== CLIC4 (Chloride intracellular channel protein) in Sus scrofa ==

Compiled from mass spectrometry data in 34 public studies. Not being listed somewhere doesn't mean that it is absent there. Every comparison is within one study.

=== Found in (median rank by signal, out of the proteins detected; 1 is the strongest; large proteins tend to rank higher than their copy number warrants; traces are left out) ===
- kidney	#150 of 3300 (1 study)
- lung	#220 of 2800 (2 studies, 170 to 280)
- lung	#280 of 4200 (2 studies, 160 to 400)
- artery	#200 of 2100 (1 study)
- lung lower lobe	#260 of 3200 (1 study)
- lung upper lobe	#280 of 2900 (1 study)
- IPEC-J2 cells (Sus scrofa with Salmonella enterica)	#260 of 2100 (1 study)
- glomerulus	#210 of 1400 (1 study)
- IPEC-J2 cells	#300 of 2000 (1 study)
- distal colon	#400 of 3200 (1 study)
- heart left ventricle	#390 of 2400 (2 studies, 370 to 420)
- airway leukocytes	#430 of 2400 (1 study)
- caudate nucleus	#660 of 5100 (1 study)
- anterior pituitary cells	#780 of 6400 (1 study)
- endometrium	#740 of 5100 (1 study)
- pancreatic ductal organoids	#950 of 8300 (1 study)
- breast	#490 of 2200 (1 study)
- cerebral cortex	#710 of 4600 (1 study)
- heart	#400 of 1400 (1 study)
- liver	#670 of 3700 (2 studies, 580 to 770)
- pancreas	#960 of 6500 (2 studies, 720 to 1200)
- articular cartilage	#270 of 520 (1 study)
- proximal colon	#940 of 3500 (1 study)
- granulosa cells	#960 of 3100 (1 study)
- longissimus dorsi muscle	#1300 of 5100 (1 study)
- jejunum	#680 of 1300 (1 study)
- cecum	#1200 of 3500 (1 study)
- jejunum (Sus scrofa domesticus with Porcine epidemic diarrhea virus)	#720 of 1300 (1 study)
- duodenum	#1200 of 3500 (1 study)
- heart	#1100 of 2400 (1 study)
- oocytes	#970 of 1700 (1 study)
- skeletal muscle	#1500 of 3000 (1 study)
- jejunum	#1700 of 3500 (1 study)
- pituitary gland	#3100 of 6400 (1 study)

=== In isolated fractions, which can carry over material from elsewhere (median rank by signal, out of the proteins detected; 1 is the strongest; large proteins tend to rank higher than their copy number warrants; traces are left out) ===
- kidney, cytosol	#140 of 1600 (1 study)
- artery, decellularized extracellular matrix	#240 of 2400 (1 study)
- seminal plasma, extracellular vesicles	#240 of 1500 (4 studies, 62 to 320)
- liver, cytosol	#290 of 1300 (1 study)

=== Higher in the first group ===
- skeletal muscle (tibialis cranialis) of 3.5-month-old pigs; Duchenne muscular dystrophy model (DMD exon 52 deletion) vs wild type: 2× (n=3)

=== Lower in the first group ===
- longissimus dorsi muscle of large-body Lijiang pigs; 6 months vs 0 months old, large-body Lijiang pigs: 2.5× (n=3)